== Clostridioides difficile proP Xaa-Pro dipeptidase [Q185M2] ==

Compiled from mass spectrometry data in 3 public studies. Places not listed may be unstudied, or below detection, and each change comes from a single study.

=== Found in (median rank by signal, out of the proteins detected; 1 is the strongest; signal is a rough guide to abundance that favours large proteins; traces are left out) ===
cultured cells (Clostridioides difficile with Agathobacter rectalis)	rank 630 of 1700 (1 study)
cultured cells	rank 780 of 1600 (3 studies, 470 to 960)

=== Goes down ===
Clostridioides difficile 630 grown anaerobically in mGAM medium; co-culture with Agathobacter rectalis vs mono-culture: 1.5× (n=4)